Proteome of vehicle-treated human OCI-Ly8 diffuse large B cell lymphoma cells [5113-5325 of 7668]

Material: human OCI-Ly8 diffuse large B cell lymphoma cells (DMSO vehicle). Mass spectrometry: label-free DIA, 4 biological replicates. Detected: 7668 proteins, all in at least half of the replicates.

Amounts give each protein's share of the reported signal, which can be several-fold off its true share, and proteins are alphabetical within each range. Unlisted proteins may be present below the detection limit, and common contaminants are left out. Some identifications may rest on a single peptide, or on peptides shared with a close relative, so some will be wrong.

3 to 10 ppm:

ACOT8
ACTG2
ADAM15
ADAM17
AGPAT3
AGTPBP1
ALDH1A2
ALG2
AMPD3
AMZ2
ANKH
ANKRD46
ANO6
APC
APEX2
ARL6
ARRDC1
ASPM
ATP13A3
AVEN
BASP1
C11orf68
CAMLG
CCNF
CCNT2
CDC26
CEBPZOS
CENPB
CENPK
CEP250
CHIC2
CHKA
CIAO2B
CLK3
CNTRL
COA6
COMMD5
COX7C
CPNE7
CYB5R2
DAP
DCP1B
DCP2
DCUN1D4
DENND3
DHX57
DNAAF2
DPH1
DSCC1
DUS4L
ECT2
EDRF1
EMC10
F2RL3
FAM168A
FAS
FASTKD3
FBXO3
FGFR1OP2
FRA10AC1
FRRS1
GALM
GALNT14
GDE1
GET1
GNA11
HAUS8
HEATR5B
HGFAC
HIRA
HUS1
HYCC1
ICMT
IFT57
IL2RG
ING1
ING3
ITPR2
ITPRIPL1
KAT5
KBTBD4
KIAA0930
KNSTRN
LEF1/TCF7/TCF7L2
LIG4
LIMK2
LRIG1
LRR1
LRRC14
LRRC42
LRRFIP2
LSM1
MACC1
MAP3K2
MEF2A
MGAT3
MICU2
MOB4
MOCS2
MRPL35
MSL1
MTHFSD
MTX3
NCK2
NFYA
NKAPD1
NME3
NMNAT1
NSMAF
OPA3
PAAT
PARG
PARVG
PAXX
PCTP
PDK1
PDSS2
PEX1
PEX13
PFDN6
PFKFB2
PHC2
PHKA1
PIAS2/PIAS1
PIKFYVE
PIP4K2C
PIP4P1
PKMYT1
POLB
POM121C
POMP
POU2F1
PPP1R12C
PRNP
PRR11
PTEN
PTP4A1
PTPN18
PUDP
RAB23
RAD17
RAD54B
RASSF5
RBMXL1
RHOH
RICTOR
RILPL2
RIPOR1
RNF138
RNF41
RPS6KA4/RPS6KA5
RPUSD4
SCD5
SEC61G
SEL1L3
SELENOF
SELENOT
SGK3
SIK3
SIN3B
SIRT2
SIRT3
SKA2
SLC23A2
SLC33A1
SMIM8
SMYD2
SORBS3
SPG7
SPICE1
SQOR
STARD3
STK11IP
STRIP1
STX2
TAF2
TASOR2
TBC1D2B
TMEM102
TMEM156
TMEM160
TMEM177
TOR1A
TRIM27
TRPV2
TSEN34
TSR2
TTC7A
TXNDC15
UNK
UPF3A
UPRT
UQCC2
VAV3
WDR59
WDR76
WDR83
WWOX
XPC
XRCC3
YOD1
ZBTB10
ZCCHC3
ZMYM2
ZNF143
ZNF195/ZNF445/ZNF845/…
ZNF217
ZNF277
ZNF346
ZNF451
ZNF687
ZNF771
ZNRD2